# CG9853 – Golgi to ER traffic protein 4 homolog, Drosophila melanogaster

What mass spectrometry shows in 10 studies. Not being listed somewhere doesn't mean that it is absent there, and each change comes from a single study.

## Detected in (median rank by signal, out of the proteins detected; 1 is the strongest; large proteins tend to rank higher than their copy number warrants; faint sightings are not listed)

testis [rank 1900 of 5700 (1 study)]
S2R+ cells [rank 1700 of 4200 (1 study)]
preblastoderm embryo extract [rank 1300 of 2500 (1 study)]
prepupa [rank 3200 of 6900 (1 study)]
head [rank 3100 of 5800 (2 studies, 2700 to 3500)]
larva [rank 3000 of 5100 (2 studies, 3000 to 3100)]

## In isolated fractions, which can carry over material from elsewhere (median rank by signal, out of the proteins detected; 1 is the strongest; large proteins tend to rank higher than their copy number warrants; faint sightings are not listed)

S2 cells, lipid droplets [rank 880 of 4100 (1 study)]

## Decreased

P. entomophila infection (16 h) vs uninfected [dissected guts of adult male Drosophila melanogaster]: 1.6x (n=5)

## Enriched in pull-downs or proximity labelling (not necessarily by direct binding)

FLAG-dIntS13 wild-type pull-down vs naive cells pull-down [anti-FLAG pull-downs from nuclear extracts of Drosophila S2 cells]: quantified only in dIntS13 wild type (n=3)